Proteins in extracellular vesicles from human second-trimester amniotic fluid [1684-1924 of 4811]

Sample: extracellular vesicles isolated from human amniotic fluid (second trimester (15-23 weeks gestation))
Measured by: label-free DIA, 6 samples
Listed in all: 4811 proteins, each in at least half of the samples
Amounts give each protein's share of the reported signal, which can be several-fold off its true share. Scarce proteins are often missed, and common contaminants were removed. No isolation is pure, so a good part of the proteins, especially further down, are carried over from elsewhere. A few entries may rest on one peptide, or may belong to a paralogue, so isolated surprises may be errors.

gene name	protein name	share (ppm)
ENO2	Gamma-enolase	24
RPS27	Small ribosomal subunit protein eS27	24
NEDD4L	E3 ubiquitin-protein ligase NEDD4-like	24
CRKL	Crk-like protein	24
AP1M1	AP-1 complex subunit mu-1	24
NME1	Nucleoside diphosphate kinase A	24
PPM1L	Protein phosphatase 1L	24
COL5A2	Collagen alpha-2(V) chain	24
SNRPGP15/SNRPG	Putative small nuclear ribonucleoprotein G-like protein 15	24
PTTG1IP	Pituitary tumor-transforming gene 1 protein-interacting protein	24
GET3	ATPase GET3	24
DYNLL2	Dynein light chain 2, cytoplasmic	24
NAPSA	Napsin-A	24
TXNIP	Thioredoxin-interacting protein	24
SURF4	Surfeit locus protein 4	24
RSU1	Ras suppressor protein 1	24
ADH1C	Alcohol dehydrogenase 1C	24
DDX6	Probable ATP-dependent RNA helicase DDX6	24
OTC	Ornithine transcarbamylase, mitochondrial	24
ILF3	Interleukin enhancer-binding factor 3	24
NUDT12	NAD-capped RNA hydrolase NUDT12	24
PRR15	Proline-rich protein 15	24
FARSB	Phenylalanine--tRNA ligase beta subunit	24
LRP6	Low-density lipoprotein receptor-related protein 6	24
AFM	Afamin	24
SLC7A9	b(0,+)-type amino acid transporter 1	24
MYO5B	Unconventional myosin-Vb	24
USO1	General vesicular transport factor p115	24
TENM4	Teneurin-4	24
MOB1B/MOB1A	MOB kinase activator 1B	24
ACADSB	Short/branched chain specific acyl-CoA dehydrogenase, mitochondrial	24
PMM2	Phosphomannomutase 2	24
GNPTG	N-acetylglucosamine-1-phosphotransferase subunit gamma	24
CIAO2A	Cytosolic iron-sulfur assembly component 2A	24
UAP1L1	UDP-N-acetylhexosamine pyrophosphorylase-like protein 1	24
CPA2	Carboxypeptidase A2	24
PICALM	Phosphatidylinositol-binding clathrin assembly protein	24
SLC6A20	Sodium- and chloride-dependent transporter XTRP3	24
BUB3	Mitotic checkpoint protein BUB3	24
MEMO1	Protein MEMO1	24
LCAT	Phosphatidylcholine-sterol acyltransferase	23
TMPRSS6	Transmembrane protease serine 6	23
APOBEC3A	DNA dC->dU-editing enzyme APOBEC-3A	23
IGHV2-26	Immunoglobulin heavy variable 2-26	23
HK1	Hexokinase-1	23
SLC5A9	Sodium/glucose cotransporter 4	23
GLRX3	Glutaredoxin-3	23
IGLV3-19	Immunoglobulin lambda variable 3-19	23
LOXL2	Lysyl oxidase homolog 2	23
UBA3	NEDD8-activating enzyme E1 catalytic subunit	23
IGHV1-3	Immunoglobulin heavy variable 1-3	23
ADAMTS15	A disintegrin and metalloproteinase with thrombospondin motifs 15	23
UBE2K	Ubiquitin-conjugating enzyme E2 K	23
TMED10	Transmembrane emp24 domain-containing protein 10	23
KBTBD11	Kelch repeat and BTB domain-containing protein 11	23
NONO	Non-POU domain-containing octamer-binding protein	23
IGHV3-38-3	Probable non-functional immunoglobulin heavy variable 3-38-3	23
TSPAN3	Tetraspanin-3	23
IGHV3-15	Immunoglobulin heavy variable 3-15	23
SRP9	Signal recognition particle 9 kDa protein	23
PDE6D	Retinal rod rhodopsin-sensitive cGMP 3',5'-cyclic phosphodiesterase subunit delta	23
CRTAP	Cartilage-associated protein	23
AIMP2	Aminoacyl tRNA synthase complex-interacting multifunctional protein 2	23
PTPN23	Tyrosine-protein phosphatase non-receptor type 23	23
ATP1B3	Sodium/potassium-transporting ATPase subunit beta-3	23
SLC17A3	Sodium-dependent phosphate transport protein 4	23
RPS26	Small ribosomal subunit protein eS26	23
RPL24	Large ribosomal subunit protein eL24	23
ITGA5	Integrin alpha-5	23
KRT7	Keratin, type II cytoskeletal 7	23
IGKV1D-13/IGKV1-13	Immunoglobulin kappa variable 1D-13	23
TBCD	Tubulin-specific chaperone D	23
CUL3	Cullin-3	23
ENTPD6	Ectonucleoside triphosphate diphosphohydrolase 6	23
TK2	Thymidine kinase 2, mitochondrial	23
DDX39B	Spliceosome RNA helicase DDX39B	23
PSMF1	Proteasome inhibitor PI31 subunit	23
IL1RN	Interleukin-1 receptor antagonist protein	22
LIPC	Hepatic triacylglycerol lipase	22
AQP5	Aquaporin-5	22
CELA3B	Chymotrypsin-like elastase family member 3B	22
SHC1	SHC-transforming protein 1	22
SLC17A5	Sialin	22
CHID1	Chitinase domain-containing protein 1	22
RPS20	Small ribosomal subunit protein uS10	22
LHFPL2	LHFPL tetraspan subfamily member 2 protein	22
IFT25	Intraflagellar transport protein 25 homolog	22
SLC9A3	Sodium/hydrogen exchanger 3	22
UBA6	Ubiquitin-like modifier-activating enzyme 6	22
TM4SF1	Transmembrane 4 L6 family member 1	22
EHD2	EH domain-containing protein 2	22
NUDT5	ADP-sugar pyrophosphatase	22
LOX	Protein-lysine 6-oxidase	22
ZDHHC20	Palmitoyltransferase ZDHHC20	22
PRKCD	Protein kinase C delta type	22
SFPQ	Splicing factor, proline- and glutamine-rich	22
SLC2A9	Solute carrier family 2, facilitated glucose transporter member 9	22
RTCB	RNA-splicing ligase RtcB homolog	22
AP1S1	AP-1 complex subunit sigma-1A	22
CCNY	Cyclin-Y	22
XDH	Xanthine dehydrogenase/oxidase	22
MYOF	Myoferlin	22
ATP6V1D	V-type proton ATPase subunit D	22
RPL3	Large ribosomal subunit protein uL3	22
LARS1	Leucine--tRNA ligase, cytoplasmic	22
GBE1	1,4-alpha-glucan-branching enzyme	22
B3GAT3	Galactosylgalactosylxylosylprotein 3-beta-glucuronosyltransferase 3	22
ABCB1	ATP-dependent translocase ABCB1	22
NDST1	Bifunctional heparan sulfate N-deacetylase/N-sulfotransferase 1	22
LGALS8	Galectin-8	22
MAPK14	Mitogen-activated protein kinase 14	22
AOC3	Amine oxidase [copper-containing] 3	22
PTPA	Serine/threonine-protein phosphatase 2A activator	22
DNAJA2	DnaJ homolog subfamily A member 2	22
ARHGAP18	Rho GTPase-activating protein 18	22
RTN3	Reticulon-3	22
HNRNPD	Heterogeneous nuclear ribonucleoprotein D0	22
MGST2	Microsomal glutathione S-transferase 2	22
ANXA10	Annexin A10	22
PTPRF	Receptor-type tyrosine-protein phosphatase F	22
TENM3	Teneurin-3	22
COPS2	COP9 signalosome complex subunit 2	22
FAH	Fumarylacetoacetase	22
PPP1CA	Serine/threonine-protein phosphatase PP1-alpha catalytic subunit	21
IGHV2-70D	Immunoglobulin heavy variable 2-70D	21
BGN	Biglycan	21
CCM2	Cerebral cavernous malformations 2 protein	21
GGH	Gamma-glutamyl hydrolase	21
IPO4	Importin-4	21
EEF1B2	Elongation factor 1-beta	21
HABP2	Factor VII-activating protease	21
GCN1	Stalled ribosome sensor GCN1	21
RPS5	Small ribosomal subunit protein uS7	21
COASY	Bifunctional coenzyme A synthase	21
PLBD2	Putative phospholipase B-like 2	21
ABCC6	ATP-binding cassette sub-family C member 6	21
PAPPA	Pappalysin-1	21
MYO7B	Unconventional myosin-VIIb	21
ISYNA1	Inositol-3-phosphate synthase 1	21
DHX15	ATP-dependent RNA helicase DHX15	21
DMKN	Dermokine	21
PON2	Serum paraoxonase/arylesterase 2	21
GBP6	Guanylate-binding protein 6	21
HSD17B1	17-beta-hydroxysteroid dehydrogenase type 1	21
DNPH1	5-hydroxymethyl-dUMP N-hydrolase	21
MACC1	Metastasis-associated in colon cancer protein 1	21
ECH1	Delta(3,5)-Delta(2,4)-dienoyl-CoA isomerase, mitochondrial	21
COPS6	COP9 signalosome complex subunit 6	21
ACTG1	Actin, cytoplasmic 2	21
ANXA8L1	Annexin A8-like protein 1	21
ACOT1	Acyl-coenzyme A thioesterase 1	21
UFD1	Ubiquitin recognition factor in ER-associated degradation protein 1	21
PTRH1	Peptidyl-tRNA hydrolase	21
GSTT2/GSTT2B	Glutathione S-transferase theta-2	21
LRRC15	Leucine-rich repeat-containing protein 15	21
PMVK	Phosphomevalonate kinase	21
VAMP2	Vesicle-associated membrane protein 2	21
FLNA	Filamin-A	21
ABI3BP	Target of Nesh-SH3	21
CSH1/CSH2	Chorionic somatomammotropin hormone 1	21
CRK	Adapter molecule crk	21
ETHE1	Persulfide dioxygenase ETHE1, mitochondrial	21
PPP2R5D	Serine/threonine-protein phosphatase 2A 56 kDa regulatory subunit delta isoform	21
STAM2	Signal transducing adapter molecule 2	21
PDIA6	Protein disulfide-isomerase A6	21
NLRP6	NACHT, LRR and PYD domains-containing protein 6	21
CD276	CD276 antigen	21
PDLIM5	PDZ and LIM domain protein 5	21
ANGPTL1	Angiopoietin-related protein 1	21
PRRC1	Protein PRRC1	21
ECPAS	Proteasome adapter and scaffold protein ECM29	21
RPS6KA1	Ribosomal protein S6 kinase alpha-1	21
CD248	Endosialin	21
CORO2A	Coronin-2A	21
HSD17B10	3-hydroxyacyl-CoA dehydrogenase type-2	21
NRP1	Neuropilin-1	21
STXBP6	Syntaxin-binding protein 6	21
MPZL2	Myelin protein zero-like protein 2	20
CHST12	Carbohydrate sulfotransferase 12	20
TMEM106B	Transmembrane protein 106B	20
UQCRC1	Cytochrome b-c1 complex subunit 1, mitochondrial	20
DDX1	ATP-dependent RNA helicase DDX1	20
RCC2	Protein RCC2	20
MAP4K4	Mitogen-activated protein kinase kinase kinase kinase 4	20
PSEN1	Presenilin-1	20
ADAM17	Disintegrin and metalloproteinase domain-containing protein 17	20
APPL2	DCC-interacting protein 13-beta	20
SEC24C	Protein transport protein Sec24C	20
FERMT1	Fermitin family homolog 1	20
ZDHHC2	Palmitoyltransferase ZDHHC2	20
PLEKHB2	Pleckstrin homology domain-containing family B member 2	20
MPZL1	Myelin protein zero-like protein 1	20
ITGA3	Integrin alpha-3	20
BPIFB2	BPI fold-containing family B member 2	20
UGGT1	UDP-glucose:glycoprotein glucosyltransferase 1	20
LANCL2	LanC-like protein 2	20
NDUFV1	NADH dehydrogenase [ubiquinone] flavoprotein 1, mitochondrial	20
SNX6	Sorting nexin-6	20
HAGH	Hydroxyacylglutathione hydrolase, mitochondrial	20
EGFR	Epidermal growth factor receptor	20
CDC42SE2	CDC42 small effector protein 2	20
MUC12	Mucin-12	20
HRAS	GTPase HRas	20
PTP4A1	Protein tyrosine phosphatase type IVA 1	20
RPL30	Large ribosomal subunit protein eL30	20
MAP2K1	Dual specificity mitogen-activated protein kinase kinase 1	20
GCNT1	Beta-1,3-galactosyl-O-glycosyl-glycoprotein beta-1,6-N-acetylglucosaminyltransferase	20
PLP1	Myelin proteolipid protein	20
RHOB	Rho-related GTP-binding protein RhoB	20
SEPTIN11	Septin-11	20
ACOT13	Acyl-coenzyme A thioesterase 13	20
NCK2	Cytoplasmic protein NCK2	20
WASHC5	WASH complex subunit 5	20
NTF3	Neurotrophin-3	20
CHST5	Carbohydrate sulfotransferase 5	20
GALNT5	Polypeptide N-acetylgalactosaminyltransferase 5	20
PAPSS2	Bifunctional 3'-phosphoadenosine 5'-phosphosulfate synthase 2	20
TNFAIP8L1	Tumor necrosis factor alpha-induced protein 8-like protein 1	20
PLA2G4D	Cytosolic phospholipase A2 delta	20
LCMT1	Leucine carboxyl methyltransferase 1	20
SHMT2	Serine hydroxymethyltransferase, mitochondrial	20
TMED9	Transmembrane emp24 domain-containing protein 9	20
H2AZ1/H2AZ2	Histone H2A.Z	20
MOV10	Helicase MOV-10	20
ADAMDEC1	ADAM DEC1	20
LIN7C	Protein lin-7 homolog C	20
STBD1	Starch-binding domain-containing protein 1	20
HBM	Hemoglobin subunit mu	20
EDNRA	Endothelin-1 receptor	20
RAB3D	Ras-related protein Rab-3D	20
HEBP2	Heme-binding protein 2	20
CMAS	N-acylneuraminate cytidylyltransferase	20
H1-5	Histone H1.5	20
USP9X	Ubiquitin carboxyl-terminal hydrolase 9X	20
DLST	Dihydrolipoyllysine-residue succinyltransferase component of 2-oxoglutarate dehydrogenase complex, mitochondrial	20
CPN1	Carboxypeptidase N catalytic chain	20
DPYD	Dihydropyrimidine dehydrogenase [NADP(+)]	20
HP1BP3	Heterochromatin protein 1-binding protein 3	20
COPS8	COP9 signalosome complex subunit 8	20
EEA1	Early endosome antigen 1	20
HPCAL1	Hippocalcin-like protein 1	20